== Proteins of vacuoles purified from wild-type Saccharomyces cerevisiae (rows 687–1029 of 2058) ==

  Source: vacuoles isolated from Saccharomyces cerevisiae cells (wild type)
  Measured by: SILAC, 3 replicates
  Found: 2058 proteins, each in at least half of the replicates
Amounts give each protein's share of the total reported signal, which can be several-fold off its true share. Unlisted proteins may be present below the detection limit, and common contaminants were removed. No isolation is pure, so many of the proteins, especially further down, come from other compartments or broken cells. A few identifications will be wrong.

Ubiquitin-conjugating enzyme E2 6 (UBC6): 130 ppm, known location: endoplasmic reticulum; Vacuolar protein-sorting-associated protein 24 (VPS24): 130 ppm, known location: endosome membrane and endomembrane system; tRNA threonylcarbamoyladenosine dehydratase 2 (TCD2): 130 ppm, known location: mitochondrion; NADPH-dependent 1-acyldihydroxyacetone phosphate reductase (AYR1): 130 ppm, known location: lipid droplet and mitochondrion; Mitochondrial peculiar membrane protein 1 (MPM1): 130 ppm, known location: mitochondrion; Endoplasmic reticulum junction formation protein lunapark (LNP1): 130 ppm, known location: endoplasmic reticulum; Thiosulfate:glutathione sulfurtransferase (RDL1): 130 ppm, known location: mitochondrion; C-1-tetrahydrofolate synthase, cytoplasmic (ADE3): 130 ppm, known location: cytoplasm and nucleus; Eukaryotic translation initiation factor 5 (TIF5): 130 ppm; Suppressor protein SRP40 (SRP40): 130 ppm; Small ribosomal subunit protein eS25A (RPS25A): 130 ppm, known location: cytoplasm; Protein transport protein SEC22 (SEC22): 130 ppm, known location: membrane and endoplasmic reticulum; Phospholipid-transporting ATPase NEO1 (NEO1): 130 ppm, known location: endosome membrane and Golgi; Proteasome subunit alpha type-1 (SCL1): 130 ppm, known location: cytoplasm and nucleus; Nicotinamidase (PNC1): 130 ppm, known location: cytoplasm and nucleus; Protein transport protein USE1 (USE1): 130 ppm, known location: endoplasmic reticulum; Mitochondrial escape protein 2 (YME2): 130 ppm, known location: mitochondrion; Serine/arginine (SR)-type shuttling mRNA binding protein NPL3 (NPL3): 130 ppm, known location: cytoplasm and nucleus; H/ACA ribonucleoprotein complex subunit NHP2 (NHP2): 130 ppm, known location: nucleus and nucleolus; Probable di- and tripeptidase DUG2 (DUG2): 130 ppm, known location: cytoplasm and nucleus; Tryptophan--tRNA ligase, mitochondrial (MSW1): 130 ppm, known location: mitochondrion; EH domain-containing and endocytosis protein 1 (EDE1): 130 ppm, known location: cytoplasm; Vacuolar protein sorting-associated protein 5 (VPS5): 130 ppm, known location: cytoplasm and Golgi.
Cell division control protein 10 (CDC10): 130 ppm, known location: membrane and bud neck; Maintenance of telomere capping protein 5 (MTC5): 130 ppm, known location: vacuole; Triacylglycerol lipase 4 (TGL4): 130 ppm, known location: lipid droplet; Protein CBP3, mitochondrial (CBP3): 130 ppm, known location: mitochondrion; Protein ILM1 (ILM1): 130 ppm, known location: endoplasmic reticulum; Monothiol glutaredoxin-6 (GRX6): 130 ppm, known location: vacuole; Golgi SNAP receptor complex member 1 (GOS1): 130 ppm, known location: Golgi; Pentafunctional AROM polypeptide (ARO1): 130 ppm, known location: cytoplasm; HSP70 co-chaperone SNL1 (SNL1): 120 ppm, known location: endoplasmic reticulum and nucleus; Phosphatidylinositol 3-kinase VPS34 (VPS34): 120 ppm, known location: Golgi and endosome membrane; Uncharacterized protein YGR130C (YGR130C): 120 ppm; Calcium-transporting ATPase 1 (PMR1): 120 ppm, known location: Golgi; Pescadillo homolog (NOP7): 120 ppm, known location: nucleus and nucleolus; Hexokinase-1 (HXK1): 120 ppm; Phosphatidylserine decarboxylase proenzyme 2 (PSD2): 120 ppm, known location: Golgi and endosome membrane; Dynamin-like GTPase MGM1, mitochondrial (MGM1): 120 ppm, known location: mitochondrion; Acyl-CoA-binding protein (ACB1): 120 ppm; ADP-ribosylation factor 3 (ARF3): 120 ppm, known location: Golgi; ER-derived vesicles protein ERV41 (ERV41): 120 ppm, known location: endoplasmic reticulum and Golgi; Sideroflexin FSF1 (FSF1): 120 ppm, known location: mitochondrion; Actin-related protein 3 (ARP3): 120 ppm, known location: cytoplasm and cytoskeleton; Threonine synthase (THR4): 120 ppm; Mannan polymerase I complex VAN1 subunit (VAN1): 120 ppm, known location: endoplasmic reticulum and Golgi.
Alanine--tRNA ligase, mitochondrial (ALA1): 120 ppm, known location: cytoplasm and mitochondrion; ER membrane protein complex subunit 2 (EMC2): 120 ppm, known location: endoplasmic reticulum; RNA-binding protein RMD9, mitochondrial (RMD9): 120 ppm, known location: mitochondrion; Sterol esterase TGL1 (TGL1): 120 ppm, known location: lipid droplet and membrane; Cytochrome c isoform 1 (CYC1): 120 ppm, known location: mitochondrion; High-affinity methionine permease (MUP1): 120 ppm, known location: membrane; Large ribosomal subunit protein mL59 (MRPL25): 120 ppm, known location: mitochondrion; Actin cytoskeleton-regulatory complex protein SLA1 (SLA1): 120 ppm, known location: nucleus and cell membrane; Cytochrome c oxidase subunit 5B, mitochondrial (COX5B): 120 ppm, known location: mitochondrion; Cell wall mannoprotein PIR1 (PIR1): 120 ppm, known location: secreted and cell wall; Small ribosomal subunit protein uS10m (RSM10): 120 ppm, known location: mitochondrion; ATP-dependent 6-phosphofructokinase subunit beta (PFK2): 120 ppm, known location: cytoplasm and mitochondrion; Holocytochrome-c synthase (CYC3): 120 ppm, known location: mitochondrion; Iron transporter SMF3 (SMF3): 120 ppm, known location: vacuole and endoplasmic reticulum; Tubulin-specific chaperone A (RBL2): 120 ppm, known location: cytoplasm and cytoskeleton; Protein ORM2 (ORM2): 120 ppm, known location: endoplasmic reticulum; Large ribosomal subunit protein uL5m (MRPL7): 120 ppm, known location: mitochondrion; Glycerol-3-phosphate dehydrogenase [NAD(+)] 1 (GPD1): 120 ppm, known location: cytoplasm and peroxisome; Protein transport protein SBH1 (SBH1): 120 ppm, known location: endoplasmic reticulum; Protoporphyrinogen oxidase (HEM14): 110 ppm, known location: mitochondrion; Protein PEA2 (PEA2): 110 ppm; Glutamate--tRNA ligase, cytoplasmic (GUS1): 110 ppm, known location: cytoplasm and mitochondrion; Protein MSS51, mitochondrial (MSS51): 110 ppm, known location: mitochondrion.
Aspartate-semialdehyde dehydrogenase (HOM2): 110 ppm, known location: cytoplasm and cytosol; Nucleoporin NIC96 (NIC96): 110 ppm, known location: nucleus and nuclear pore complex; Mitochondrial glycine transporter YMC1 (YMC1): 110 ppm, known location: mitochondrion; Inorganic pyrophosphatase, mitochondrial (PPA2): 110 ppm, known location: mitochondrion; Methyltransferase OMS1, mitochondrial (OMS1): 110 ppm, known location: mitochondrion; Myosin tail region-interacting protein MTI1 (BBC1): 110 ppm, known location: cytoplasm and cytoskeleton; Protein HLJ1 (HLJ1): 110 ppm; Lysine-specific permease (LYP1): 110 ppm, known location: membrane; Ubiquitin-conjugating enzyme E2 7 (UBC7): 110 ppm, known location: endoplasmic reticulum; Protein CWH43 (CWH43): 110 ppm, known location: cell membrane and endoplasmic reticulum; Oxysterol-binding protein homolog 2 (OSH2): 110 ppm, known location: cell membrane and endoplasmic reticulum; MICOS complex subunit MIC12 (MIC12): 110 ppm, known location: mitochondrion; Large ribosomal subunit protein bL28m (MRPL24): 110 ppm, known location: mitochondrion; Copper transport protein CTR1 (CTR1): 110 ppm, known location: cell membrane; Nucleoporin NUP57 (NUP57): 110 ppm, known location: nucleus and nuclear pore complex; Oxysterol-binding protein homolog 3 (OSH3): 110 ppm, known location: cytoplasm and endoplasmic reticulum; Mitochondrial pyrimidine nucleotide transporter RIM2 (RIM2): 110 ppm, known location: mitochondrion; Zinc-regulated transporter 1 (ZRT1): 110 ppm, known location: membrane; Uncharacterized protein YGL041W-A, mitochondrial (YGL041W-A): 110 ppm, known location: mitochondrion; 25S rRNA (cytosine(2870)-C(5))-methyltransferase (NOP2): 110 ppm, known location: nucleus and nucleolus; Small ribosomal subunit protein uS4B (RPS9B/RPS9A): 110 ppm, known location: cytoplasm and nucleus; Small ribosomal subunit protein bS1m (MRP51): 110 ppm, known location: mitochondrion; rRNA-processing protein EBP2 (EBP2): 110 ppm, known location: nucleus and nucleolus.
Cell division control protein 11 (CDC11): 110 ppm, known location: membrane and bud neck; Golgin IMH1 (IMH1): 110 ppm, known location: cytoplasm and Golgi; Asparagine--tRNA ligase, cytoplasmic (DED81): 110 ppm, known location: cytoplasm and cytosol; ER-derived vesicles protein ERV46 (ERV46): 110 ppm, known location: endoplasmic reticulum and Golgi; Oxysterol-binding protein homolog 1 (SWH1): 100 ppm, known location: Golgi and nucleus; Homoserine dehydrogenase (HOM6): 100 ppm; 1-phosphatidylinositol 3-phosphate 5-kinase FAB1 (FAB1): 100 ppm, known location: vacuole and endosome membrane; Dol-P-Man:Man(7)GlcNAc(2)-PP-Dol alpha-1,6-mannosyltransferase (ALG12): 100 ppm, known location: endoplasmic reticulum; J-type co-chaperone JAC1, mitochondrial (JAC1): 100 ppm, known location: mitochondrion; Oxaloacetate tautomerase FMP41, mitochondrial (FMP41): 100 ppm, known location: mitochondrion; Vacuolar protein sorting-associated protein IST1 (IST1): 100 ppm, known location: cytoplasm and endosome; Dolichyl-diphosphooligosaccharide--protein glycosyltransferase subunit OST6 (OST6): 100 ppm, known location: endoplasmic reticulum; Thioredoxin-3, mitochondrial (TRX3): 100 ppm, known location: mitochondrion; Nitrogen permease regulator 3 (NPR3): 100 ppm, known location: vacuole; Alpha-1,3/1,6-mannosyltransferase ALG2 (ALG2): 100 ppm, known location: endoplasmic reticulum; Clathrin heavy chain (CHC1): 100 ppm, known location: cytoplasmic vesicle membrane and membrane; Iron sulfur cluster assembly protein 1, mitochondrial (ISU1): 100 ppm, known location: mitochondrion; Nucleolar protein 12 (NOP12): 100 ppm, known location: nucleus and nucleolus; Large ribosomal subunit protein uL11m (MRPL19): 100 ppm, known location: mitochondrion; Small ribosomal subunit protein uS11A (RPS14A/RPS14B): 100 ppm, known location: cytoplasm and nucleus; Large ribosomal subunit protein uL29m (MRPL4): 100 ppm, known location: mitochondrion; Ribosome biogenesis protein MAK21 (MAK21): 100 ppm, known location: nucleus and nucleolus; Small ribosomal subunit protein uS9m (MRPS9): 100 ppm, known location: mitochondrion.
Aspartate--tRNA ligase, mitochondrial (MSD1): 100 ppm, known location: mitochondrion; Peroxisomal adenine nucleotide transporter 1 (ANT1): 100 ppm, known location: peroxisome; Protein ATP11, mitochondrial (ATP11): 100 ppm, known location: mitochondrion; Succinate dehydrogenase assembly factor 2, mitochondrial (SDH5): 100 ppm, known location: mitochondrion; [Pyruvate dehydrogenase [acetyl-transferring]]-phosphatase 1, mitochondrial (PTC5): 100 ppm, known location: mitochondrion; MICOS complex subunit MIC19 (MIC19): 100 ppm, known location: mitochondrion; Protein SSP120 (SSP120): 100 ppm; Fimbrin (SAC6): 100 ppm; Regulator of ribosome biosynthesis (RRS1): 100 ppm, known location: nucleus; Nucleosome assembly protein (NAP1): 99 ppm, known location: cytoplasm and nucleus; Ribonucleoside-diphosphate reductase small chain 2 (RNR4): 99 ppm, known location: nucleus; Kinesin-related protein SMY1 (SMY1): 99 ppm, known location: cytoplasm and cytoskeleton; Obg-like ATPase 1 (OLA1): 99 ppm, known location: cytoplasm; Uncharacterized glycosyl hydrolase YBR056W (YBR056W): 99 ppm, known location: mitochondrion; GPI transamidase component GPI17 (GPI17): 98 ppm, known location: endoplasmic reticulum; ER membrane protein complex subunit 4 (EMC4): 98 ppm, known location: endoplasmic reticulum; Actin cytoskeleton-regulatory complex protein PAN1 (PAN1): 98 ppm, known location: cell membrane and endosome membrane; CTP synthase 1 (URA7): 97 ppm; Small ribosomal subunit protein mS47 (EHD3): 97 ppm, known location: mitochondrion; Casein kinase I homolog 1 (YCK1): 96 ppm, known location: cell membrane and mitochondrion; Cytochrome B pre-mRNA-processing protein 6 (CBP6): 96 ppm, known location: mitochondrion; Ras-like protein 1 (RAS1): 96 ppm, known location: cell membrane; Phospholipid-transporting ATPase accessory subunit LEM3 (LEM3): 96 ppm, known location: cell membrane.
Ergosterol biosynthesis protein 29 (ERG29): 96 ppm, known location: endoplasmic reticulum; Protein kinase-like protein SCY1 (SCY1): 96 ppm; ATP-dependent RNA helicase HAS1 (HAS1): 96 ppm, known location: nucleus and nucleolus; Peroxiredoxin TSA1 (TSA1): 95 ppm, known location: cytoplasm; Serine--tRNA ligase, cytoplasmic (SES1): 95 ppm, known location: cytoplasm and cytosol; RNA annealing protein YRA1 (YRA1): 94 ppm, known location: nucleus; Phospholipid:diacylglycerol acyltransferase (LRO1): 94 ppm, known location: endoplasmic reticulum and nucleus; Actin-binding protein (ABP1): 94 ppm, known location: cytoplasm and cytoskeleton; Large ribosomal subunit protein uL15m (MRPL10): 94 ppm, known location: mitochondrion; Adenosine 5'-monophosphoramidase HNT1 (HNT1): 94 ppm; Polyamine N-acetyltransferase 1 (PAA1): 94 ppm, known location: cytoplasm; Small ribosomal subunit protein uS5m (MRPS5): 93 ppm, known location: mitochondrion; Peptidyl-prolyl cis-trans isomerase ESS1 (ESS1): 93 ppm, known location: cytoplasm and nucleus; ATP synthase assembly factor FMC1, mitochondrial (FMC1): 93 ppm, known location: mitochondrion; Large ribosomal subunit protein uL4m (YML6): 93 ppm, known location: mitochondrion; Putative uncharacterized protein YLR173W (YLR173W): 92 ppm, known location: membrane; Large ribosomal subunit protein mL54 (MRPL37): 92 ppm, known location: mitochondrion; Small ribosomal subunit protein bS16m (MRPS16): 92 ppm, known location: mitochondrion; Chitin synthase 3 (CHS3): 91 ppm, known location: cell membrane and bud neck; Protein transport protein SEC23 (SEC23): 91 ppm, known location: cytoplasmic vesicle and copii-coated vesicle membrane; GDP-Man:Man(3)GlcNAc(2)-PP-Dol alpha-1,2-mannosyltransferase (ALG11): 91 ppm, known location: endoplasmic reticulum; Heterogeneous nuclear rnp K-like protein 2 (HEK2): 91 ppm, known location: cytoplasm and p-body; Phosphatidylglycerol phospholipase C (PGC1): 91 ppm, known location: mitochondrion and lipid droplet.
tRNA-aminoacylation cofactor ARC1 (ARC1): 90 ppm, known location: cytoplasm; Tropomyosin-1 (TPM1): 90 ppm, known location: cytoplasm and cytoskeleton; Large ribosomal subunit protein uL30m (MRPL33): 90 ppm, known location: mitochondrion; Congo red hypersensitive protein 1 (CRH1): 90 ppm, known location: secreted and cell wall; Cysteine desulfurase, mitochondrial (NFS1): 89 ppm, known location: mitochondrion; Protein AST1 (AST1): 89 ppm, known location: cell membrane and membrane raft; Alpha-mannosidase (AMS1): 89 ppm, known location: vacuole; Cofilin (COF1): 89 ppm, known location: cytoplasm and cytoskeleton; Uncharacterized mitochondrial membrane protein FMP10 (FMP10): 88 ppm, known location: mitochondrion; Fumarate reductase 2 (OSM1): 88 ppm, known location: mitochondrion; Uncharacterized protein YEL043W (YEL043W): 88 ppm; Vitamin H transporter (VHT1): 87 ppm, known location: cell membrane; DNA repair protein RAD50 (RAD50): 87 ppm, known location: nucleus and chromosome; Vacuolar calcium ion transporter (VCX1): 87 ppm, known location: vacuole; RNA polymerase II degradation factor 1 (DEF1): 87 ppm, known location: cytoplasm and nucleus; Probable proline--tRNA ligase, mitochondrial (AIM10): 87 ppm, known location: mitochondrion; Phosphoribosylformylglycinamidine synthase (ADE6): 87 ppm, known location: cytoplasm; Lysophospholipase NTE1 (NTE1): 87 ppm, known location: endoplasmic reticulum and lipid droplet; Phosphatidylinositol transfer protein PDR17 (PDR17): 87 ppm, known location: cytoplasm and microsome; Uncharacterized SVF1-like protein YLR225C (YLR225C): 86 ppm, known location: cytoplasm; Vacuolar ATPase assembly integral membrane protein VPH2 (VPH2): 86 ppm, known location: endoplasmic reticulum; Protein SLY1 (SLY1): 86 ppm, known location: cytoplasm and membrane; Small ribosomal subunit protein mS23 (RSM25): 86 ppm, known location: mitochondrion.
Uncharacterized membrane protein YGR026W (YGR026W): 85 ppm, known location: cell membrane; 26S proteasome regulatory subunit RPN2 (RPN2): 85 ppm; Cytochrome c oxidase assembly protein COX20, mitochondrial (COX20): 85 ppm, known location: mitochondrion; Mitochondrial inner membrane m-AAA protease component YTA10 (AFG3): 85 ppm, known location: mitochondrion; Ribosome biogenesis protein ERB1 (ERB1): 85 ppm, known location: nucleus and nucleolus; Alpha-1,2-mannosyltransferase ALG9 (ALG9): 84 ppm, known location: endoplasmic reticulum; 26S proteasome regulatory subunit RPN9 (RPN9): 83 ppm; Nuclear GTP-binding protein NUG1 (NUG1): 83 ppm, known location: nucleus; Myosin-3 (MYO3): 83 ppm, known location: cytoplasm and cytoskeleton; Inorganic phosphate transporter PHO87 (PHO87): 83 ppm, known location: membrane; Protein FMP27, mitochondrial (FMP27): 83 ppm, known location: cell membrane and endoplasmic reticulum; Uncharacterized protein YPL245W (YPL245W): 83 ppm, known location: cytoplasm and nucleus; Valine/tyrosine/tryptophan amino-acid permease 1 (TAT1): 82 ppm, known location: membrane; eIF-2-alpha kinase activator GCN1 (GCN1): 82 ppm, known location: cytoplasm; Nucleoporin NUP53 (NUP53): 82 ppm, known location: nucleus and nuclear pore complex; Cystathionine gamma-lyase (CYS3): 82 ppm, known location: cytoplasm; Probable mannosyltransferase KTR3 (KTR3): 82 ppm, known location: membrane; Mitochondrial inner membrane i-AAA protease supercomplex subunit MGR3 (MGR3): 82 ppm, known location: mitochondrion; Carbon catabolite-derepressing protein kinase (SNF1): 81 ppm, known location: cytoplasm and nucleus; Protein SLG1 (SLG1): 81 ppm, known location: cell membrane; Protein transport protein TIP20 (TIP20): 81 ppm, known location: endoplasmic reticulum; Protein ORM1 (ORM1): 81 ppm, known location: endoplasmic reticulum; Integral membrane protein SED5 (SED5): 80 ppm, known location: membrane and Golgi.
Uncharacterized protein YMR209C (YMR209C): 80 ppm, known location: membrane; Protein CASP (COY1): 79 ppm, known location: Golgi; Uncharacterized protein YHR202W (YHR202W): 79 ppm, known location: vacuole; Cystathionine beta-lyase (STR3): 79 ppm, known location: cytoplasm and nucleus; Protein ECM21 (ECM21): 79 ppm, known location: cytoplasm; Tubulin alpha-1 chain (TUB1/TUB3): 79 ppm, known location: cytoplasm and cytoskeleton; Guanine nucleotide-binding protein subunit beta (STE4): 79 ppm; Presequence translocated-associated motor subunit PAM17, mitochondrial (PAM17): 78 ppm, known location: mitochondrion; Meiotic sister-chromatid recombination protein 3 (MSC3): 78 ppm, known location: cell membrane; Protein SPA2 (SPA2): 78 ppm, known location: cell tip; Heme A synthase COX15 (COX15): 78 ppm, found in 2 of 3, known location: mitochondrion; Large ribosomal subunit protein bL9m (MRPL50): 77 ppm, known location: mitochondrion; Mannose 6-phosphate receptor-like protein 1 (MRL1): 77 ppm, known location: Golgi and endosome membrane; Large ribosomal subunit protein eL24B (RPL24B): 76 ppm, known location: cytoplasm; Prolyl 3,4-dihydroxylase TPA1 (TPA1): 76 ppm, known location: nucleus; Probable alpha-1,6-mannosyltransferase MNN11 (MNN11): 76 ppm, known location: Golgi; Clustered mitochondria protein 1 (CLU1): 76 ppm, known location: cytoplasm; tRNA threonylcarbamoyladenosine dehydratase 1 (TCD1): 76 ppm, known location: mitochondrion; Nucleolar GTP-binding protein 1 (NOG1): 76 ppm, known location: nucleus and nucleolus; LSM complex subunit LSM4 (LSM4): 76 ppm, known location: nucleus and cytoplasm; Cysteine--tRNA ligase (YNL247W): 75 ppm; Vacuolar membrane protein YPL162C (YPL162C): 75 ppm, known location: vacuole; Lysophospholipid acyltransferase (ALE1): 75 ppm, known location: endoplasmic reticulum.
Glyceraldehyde-3-phosphate dehydrogenase 1 (TDH1): 75 ppm, known location: cytoplasm; Activator of SKN7 protein 10 (ASK10): 75 ppm, known location: cytoplasm; Small ribosomal subunit protein uS11m (MRPS18): 74 ppm, known location: mitochondrion; Vacuolar protein sorting-associated protein 29 (VPS29): 74 ppm; 4-nitrophenylphosphatase (PHO13): 74 ppm; Mitochondrial inner membrane i-AAA protease supercomplex subunit MGR1 (MGR1): 73 ppm, known location: mitochondrion; Acetyl-CoA acetyltransferase (ERG10): 73 ppm, known location: cytoplasm and cytosol; [NU+] prion formation protein 1 (NEW1): 72 ppm, known location: cytoplasm and nucleus; Sterol esterase 1 (YEH1): 72 ppm, known location: lipid droplet and membrane; Nitrogen permease reactivator protein (NPR1): 72 ppm, known location: cytoplasm; Acetolactate synthase small subunit, mitochondrial (ILV6): 72 ppm, known location: mitochondrion; ER-retained PMA1-suppressing protein 1 (EPS1): 72 ppm, known location: endoplasmic reticulum; S-adenosylmethionine synthase 2 (SAM2): 72 ppm; Cytochrome c oxidase assembly factor 1 (COA1): 71 ppm, known location: mitochondrion; Protein PSP2 (PSP2): 71 ppm, known location: cytoplasm and p-body; DNA-directed RNA polymerase I subunit RPA190 (RPA190): 71 ppm, known location: nucleus and nucleolus; Proteasome-interacting protein CIC1 (CIC1): 71 ppm, known location: nucleus and nucleolus; Protein transport protein SEC20 (SEC20): 71 ppm, known location: endoplasmic reticulum; Phosphomannomutase (SEC53): 71 ppm, known location: cytoplasm; Large ribosomal subunit protein bL31m (MRPL36): 71 ppm, known location: mitochondrion; Translation machinery-associated protein 7 (TMA7): 71 ppm, known location: cytoplasm and nucleus; 2-acyl-1-lysophosphatidylinositol acyltransferase (CST26): 71 ppm, known location: lipid droplet; Myosin light chain 2 (MLC2): 71 ppm, known location: bud neck.
General negative regulator of transcription subunit 1 (CDC39): 70 ppm, known location: cytoplasm and nucleus; Protein SSD1 (SSD1): 70 ppm; Putative proline--tRNA ligase YHR020W (YHR020W): 70 ppm; Actin cytoskeleton-regulatory complex protein END3 (END3): 70 ppm, known location: cell membrane and endosome membrane; Protein SNQ2 (SNQ2): 70 ppm, known location: membrane; Vacuolar ATPase assembly protein VMA22 (VMA22): 70 ppm; H/ACA ribonucleoprotein complex subunit GAR1 (GAR1): 70 ppm, known location: nucleus and nucleolus; Adenylate kinase (ADK1): 69 ppm, known location: cytoplasm and cytosol; Protein transport protein DSL1 (DSL1): 69 ppm, known location: endoplasmic reticulum; Uncharacterized protein YKL063C (YKL063C): 69 ppm; Nucleoporin NUP145 (NUP145): 68 ppm, known location: nucleus and nuclear pore complex; Protein PBP4 (PBP4): 68 ppm, known location: cytoplasm and nucleus; Ubiquitin-like protein MDY2 (MDY2): 68 ppm, known location: cytoplasm and cytosol; Glycerol-3-phosphate dehydrogenase, mitochondrial (GUT2): 67 ppm, known location: mitochondrion; 12 kDa heat shock protein (HSP12): 67 ppm; Signal transduction protein MDG1 (MDG1): 67 ppm, known location: cell membrane; Nucleoporin POM34 (POM34): 67 ppm, known location: nucleus and nuclear pore complex; RuvB-like protein 1 (RVB1): 67 ppm, known location: nucleus; Peroxisomal membrane protein PEX30 (PEX30): 67 ppm, known location: peroxisome; Serine/threonine-protein kinase YPK1 (YPK1): 67 ppm, known location: cytoplasm and cell membrane; Protein NNF2 (NNF2): 66 ppm, known location: endoplasmic reticulum; Inner membrane assembly complex subunit 17 (INA17): 66 ppm, known location: mitochondrion; DNA-directed RNA polymerase, mitochondrial (RPO41): 66 ppm, known location: mitochondrion.
Long-chain-fatty-acid--CoA ligase 3 (FAA3): 66 ppm, known location: cell membrane; Importin subunit alpha (SRP1): 66 ppm, known location: cytoplasm and perinuclear region; Sporulation protein RMD8 (RMD8): 65 ppm, known location: membrane; Mitochondrial oxaloacetate transport protein (OAC1): 65 ppm, known location: mitochondrion; ATP-dependent permease PDR12 (PDR12): 65 ppm, known location: cell membrane; Kynurenine 3-monooxygenase (BNA4): 65 ppm, known location: mitochondrion; Glucan 1,3-beta-glucosidase 2 (EXG2): 65 ppm, known location: cell membrane; Small ribosomal subunit protein eS24B (RPS24B/RPS24A): 65 ppm, known location: cytoplasm; Serine/threonine-protein kinase TOR2 (TOR2): 64 ppm, known location: cell membrane and vacuole; Polyphosphoinositide phosphatase (FIG4): 64 ppm, known location: vacuole; Protein transport protein BET1 (BET1): 64 ppm, known location: Golgi and endoplasmic reticulum; Vacuolar amino acid transporter 7 (AVT7): 64 ppm, known location: vacuole; Epsin-4 (ENT4): 64 ppm; 26S proteasome regulatory subunit RPN12 (RPN12): 64 ppm; Inner nuclear membrane protein HEH2 (HEH2): 63 ppm, known location: nucleus; General amino-acid permease GAP1 (GAP1): 63 ppm, found in 2 of 3, known location: cell membrane and endoplasmic reticulum; Peroxisomal membrane protein PEX13 (PEX13): 63 ppm, known location: peroxisome; GPI transamidase component GPI16 (GPI16): 63 ppm, known location: endoplasmic reticulum; CTP-dependent diacylglycerol kinase 1 (DGK1): 63 ppm, known location: endoplasmic reticulum and nucleus; Large ribosomal subunit protein mL49 (IMG2): 63 ppm, known location: mitochondrion; CCR4-Not complex 3'-5'-exoribonuclease subunit Ccr4 (CCR4): 63 ppm, known location: cytoplasm and nucleus; Ribosome assembly protein RSM22, mitochondrial (RSM22): 62 ppm, known location: mitochondrion; Mitochondrial transcription factor 1 (MTF1): 62 ppm, known location: mitochondrion.
Nucleoporin NUP116/NSP116 (NUP116): 61 ppm, known location: nucleus and nuclear pore complex; Vacuolar amino acid transporter 1 (AVT1): 61 ppm, known location: vacuole; Leucine--tRNA ligase, mitochondrial (NAM2): 61 ppm, known location: mitochondrion; Vacuolar protein sorting-associated protein 3 (VPS3): 61 ppm, known location: cytoplasm; Hydroxymethylglutaryl-CoA synthase (ERG13): 61 ppm, found in 2 of 3; Sorting assembly machinery 50 kDa subunit (SAM50): 61 ppm, known location: mitochondrion; Pheromone a factor receptor (STE3): 61 ppm, known location: membrane; Nucleolar complex protein 2 (NOC2): 61 ppm, known location: nucleus and nucleolus; Endonuclease NBR9 (NBR9): 61 ppm, known location: cytoplasm; Autophagy-related protein 8 (ATG8): 61 ppm, known location: cytoplasmic vesicle and cvt vesicle membrane; Peptidyl-tRNA hydrolase 2 (PTH2): 60 ppm, known location: cytoplasm; Coupling of ubiquitin conjugation to ER degradation protein 1 (CUE1): 60 ppm, known location: endoplasmic reticulum; ADP-ribosylation factor-binding protein GGA2 (GGA2): 60 ppm, known location: Golgi; Zinc-regulated transporter 2 (ZRT2): 60 ppm, known location: membrane; Protein MLP1 (MLP1): 60 ppm, known location: nucleus and nuclear pore complex; Chitin synthase 2 (CHS2): 59 ppm, known location: membrane; Serine/threonine-protein phosphatase PP-Z1 (PPZ1): 59 ppm; Peptidyl-prolyl cis-trans isomerase FPR2 (FPR2): 59 ppm, known location: endoplasmic reticulum; Thioredoxin reductase 1 (TRR1): 59 ppm, known location: cytoplasm and mitochondrion; Nucleoporin NUP157 (NUP157): 59 ppm, known location: nucleus and nuclear pore complex; Cytochrome c oxidase assembly factor 3, mitochondrial (COA3): 59 ppm, known location: mitochondrion; Vacuolar amino acid transporter 3 (AVT3): 59 ppm, known location: vacuole; Spermidine synthase SPE3 (SPE3): 59 ppm.
Serine/threonine-protein kinase CLA4 (CLA4): 59 ppm, found in 2 of 3; GMP synthase [glutamine-hydrolyzing] (GUA1): 58 ppm, known location: cytoplasm and cytosol; MICOS complex subunit MIC27 (MIC27): 58 ppm, known location: mitochondrion; Eukaryotic translation initiation factor 3 subunit C (NIP1): 58 ppm, known location: cytoplasm; ER-localized J domain-containing protein 5 (ERJ5): 58 ppm, known location: endoplasmic reticulum; Nucleoporin SEH1 (SEH1): 58 ppm, known location: nucleus and nuclear pore complex; Protein BMH2 (BMH2): 58 ppm, known location: cytoplasm and nucleus; Guanine nucleotide-binding protein subunit gamma (STE18): 58 ppm, known location: membrane; Mitochondrial import inner membrane translocase subunit TIM22 (TIM22): 58 ppm, known location: mitochondrion; Large ribosomal subunit protein bL21m (MRPL49): 58 ppm, known location: mitochondrion; Protein ATP12, mitochondrial (ATP12): 57 ppm, known location: mitochondrion; Glucose N-acetyltransferase 1 (GNT1): 57 ppm, known location: Golgi and vacuole; Transcriptional modulator WTM1 (WTM1): 57 ppm, known location: cytoplasm and nucleus; Protein PBN1 (PBN1): 57 ppm, known location: endoplasmic reticulum; Eukaryotic translation initiation factor 3 subunit I (TIF34): 57 ppm, known location: cytoplasm; Saccharolysin (PRD1): 57 ppm, known location: cytoplasm; Lysine--tRNA ligase, cytoplasmic (KRS1): 57 ppm, known location: cytoplasm; Lysophosphatidic acid:oleoyl-CoA acyltransferase 1 (LOA1): 57 ppm, known location: lipid droplet and endoplasmic reticulum; Aspartic proteinase MKC7 (MKC7): 56 ppm, known location: cell membrane; SEC14 cytosolic factor (SEC14): 56 ppm, known location: Golgi and cytoplasm; CUE domain-containing protein CUE4 (CUE4): 56 ppm, known location: cytoplasm and endoplasmic reticulum.